**Dtd1 D-aminoacyl-tRNA deacylase in Rattus norvegicus**

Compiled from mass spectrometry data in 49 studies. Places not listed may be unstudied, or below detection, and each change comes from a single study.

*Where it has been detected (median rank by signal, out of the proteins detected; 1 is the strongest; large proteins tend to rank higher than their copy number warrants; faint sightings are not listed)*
  cultured neuronal cells; rank 620 of 6300 (1 study)
  cerebral cortex; rank 760 of 3900 (1 study)
  cerebellar white matter; rank 1000 of 4900 (1 study)
  cerebellum molecular layer; rank 1100 of 5100 (1 study)
  trigeminal ganglion; rank 1200 of 4800 (1 study)
  INS-1E cells; rank 1400 of 6300 (2 studies, 1300 to 1500)
  hippocampus; rank 1200 of 4400 (9 studies, middle half 990 to 1400)
  nucleus accumbens; rank 1400 of 5900 (2 studies, 1100 to 1600)
  INS-1 cells; rank 1300 of 5000 (1 study)
  spermatids; rank 1200 of 4200 (1 study)
  neocortex; rank 1200 of 3300 (1 study)
  spinal cord; rank 1800 of 6700 (2 studies, 1500 to 2000)
  spermatocytes; rank 1500 of 4300 (1 study)
  testis; rank 1700 of 5600 (1 study)
  PC12 cells; rank 1400 of 3600 (1 study)
  cortical neurons; rank 1400 of 3300 (2 studies, 610 to 2100)
  medial amygdala; rank 1600 of 4500 (1 study)
  visual cortex; rank 1100 of 1900 (1 study)
  oligodendrocyte precursor cells; rank 1500 of 3400 (1 study)
  cochlea; rank 1200 of 2000 (1 study)
  submandibular gland; rank 1900 of 4700 (1 study)
  lung; rank 2500 of 7600 (2 studies, 2500 to 2600)
  brain; rank 1700 of 3300 (3 studies, 1000 to 1800)
  medial prefrontal cortex; rank 2000 of 4500 (1 study)
  kidney; rank 2400 of 6200 (2 studies, 1900 to 2800)
  frontal cortex; rank 2300 of 5800 (2 studies, 510 to 4200)
  R28 cells; rank 2100 of 4200 (1 study)
  thymus; rank 2100 of 3800 (1 study)
  skeletal muscle; rank 2000 of 3400 (1 study)
  liver; rank 2600 of 4600 (3 studies, 1900 to 2600)
  kidney tubules; rank 3000 of 5900 (1 study)
  Sertoli cells; rank 2700 of 4400 (1 study)
  heart; rank 3300 of 6500 (2 studies, 2500 to 4100)
  heart left ventricle; rank 2600 of 3900 (1 study)
  neurointermediate lobe of pituitary; rank 3600 of 7400 (2 studies, 3600 to 3700)
  right atrium; rank 3500 of 5700 (1 study)
  bone marrow mesenchymal stromal cells; rank 3900 of 7300 (1 study)
  glomerulus; rank 3700 of 6200 (1 study)
  left atrium; rank 3600 of 5600 (1 study)
  cardiomyocytes; rank 3600 of 5500 (1 study)

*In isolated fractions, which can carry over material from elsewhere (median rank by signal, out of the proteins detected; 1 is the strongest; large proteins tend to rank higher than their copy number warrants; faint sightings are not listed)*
  cultured neuronal cells, culture medium; rank 510 of 2900 (1 study)
  INS-1E cells, cytoplasm; rank 900 of 6800 (1 study)

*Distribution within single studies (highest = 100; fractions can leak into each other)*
  testis 100, skeletal muscle 64, lung 51, kidney 44
  tumor cell spheroids 100, angiotumoroids 49, microvascular fragment spheroids 29
  fractions of INS-1E cells: cytoplasm 100, whole 41, membranes 13, nucleus 2

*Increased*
  angiotumoroids of primary rat breast tumor cells co-cultured with adipose-derived microvascular fragments in low-attachment culture vs spheroids of rat adipose-derived microvascular fragments grown in low-attachment culture; angiotumoroid (tumor cells plus microvascular fragments) vs microvascular fragment spheroid: 1.7× (n=4)

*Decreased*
  angiotumoroids of primary rat breast tumor cells co-cultured with adipose-derived microvascular fragments in low-attachment culture vs spheroids of primary rat breast tumor cells grown in low-attachment culture; angiotumoroid (tumor cells plus microvascular fragments) vs tumor cell spheroid: 2× (n=4)

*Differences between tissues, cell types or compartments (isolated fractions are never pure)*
  Rattus norvegicus INS-1E cells; cytoplasm vs total lysate: 1.8× higher (n=3)
  Rattus norvegicus INS-1E cells; membrane fraction vs total lysate: 3.5× lower (n=3)
  Rattus norvegicus INS-1E cells; nucleus vs total lysate: 18× lower (n=3)
  Rattus norvegicus; leg muscle vs kidney: 1.6× higher (n=4)
  Rattus norvegicus; testis vs kidney: 2.3× higher (n=4)